# Bacillus subtilis folC, Dihydrofolate synthase/folylpolyglutamate synthase

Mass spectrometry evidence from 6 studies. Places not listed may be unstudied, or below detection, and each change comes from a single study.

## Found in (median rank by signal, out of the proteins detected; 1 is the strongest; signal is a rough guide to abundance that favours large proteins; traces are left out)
pellicle biofilm [rank 1200 of 2500 (1 study)]
cultured cells [rank 1000 of 1700 (4 studies, 750 to 1200)]
spores and germinating cells [rank 980 of 1500 (1 study)]

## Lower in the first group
pellicle biofilm of Bacillus subtilis NCIB 3610 | 20 h vs 8 h of biofilm growth | 1.6× (n=3)
pellicle biofilm of Bacillus subtilis NCIB 3610 | 32 h vs 8 h of biofilm growth | 1.8× (n=3)